== Metabolites identified in feces of Apoe knockout mice on chow or high-fat high-cholesterol diet with or without intermittent hypoxia/hypercapnia ==

Mice lacking apolipoprotein E develop high blood cholesterol and are a standard model of atherosclerosis. Feces were collected repeatedly over ten weeks from such mice fed regular chow or a high-fat, high-cholesterol diet and housed in room air or exposed to intermittent hypoxia with hypercapnia, which mimics obstructive sleep apnea. Compounds were identified by matching fragment spectra from untargeted liquid chromatography–tandem mass spectrometry to reference libraries, with all diets, exposures and time points pooled.

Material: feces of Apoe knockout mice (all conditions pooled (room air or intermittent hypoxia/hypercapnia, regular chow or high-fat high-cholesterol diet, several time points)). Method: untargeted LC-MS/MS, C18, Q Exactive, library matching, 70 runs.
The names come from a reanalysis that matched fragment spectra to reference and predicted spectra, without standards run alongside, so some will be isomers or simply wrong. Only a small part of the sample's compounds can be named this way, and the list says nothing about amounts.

12-Ketolithocholic acid: identified in 69 of 70 runs; Arginine: identified in 62 of 70 runs; Pantothenic acid: identified in 55 of 70 runs; Glutamic acid: identified in 53 of 70 runs; Cholic acid: identified in 52 of 70 runs; Methionine: identified in 50 of 70 runs; Val-Trp: identified in 46 of 70 runs; Tyrosyl-proline: identified in 44 of 70 runs; Lumichrome: identified in 39 of 70 runs; Valylproline: identified in 37 of 70 runs; Lithocholic acid: identified in 36 of 70 runs; Serylphenylalanine: identified in 36 of 70 runs; Val-Tyr: identified in 30 of 70 runs; Diferuloylputrescine: identified in 28 of 70 runs; Glycyl-phenylalanine: identified in 28 of 70 runs; Equol: identified in 27 of 70 runs; Glycerophosphocholine: identified in 27 of 70 runs; Valylphenylalanine: identified in 25 of 70 runs; Taurolithocholic acid: identified in 22 of 70 runs; O-Desmethylangolensin: identified in 19 of 70 runs; Thr-Phe: identified in 17 of 70 runs.
N1-Acetylspermidine: identified in 11 of 70 runs; Met-Phe: identified in 9 of 70 runs; Citrulline: identified in 7 of 70 runs; Alanine conjugated chenodeoxycholic acid: identified in 4 of 70 runs.

Bile acids are prominent, including the bacterially modified 12-ketolithocholic acid, lithocholic acid and an alanine-conjugated chenodeoxycholic acid, reflecting microbial oxidation, dehydroxylation and conjugation in the gut. Equol and O-desmethylangolensin are bacterial products of soy isoflavones, and diferuloylputrescine is a plant compound, so these most likely come from the plant-based chow. The many dipeptides fit the residue of protein digestion in the lower gut.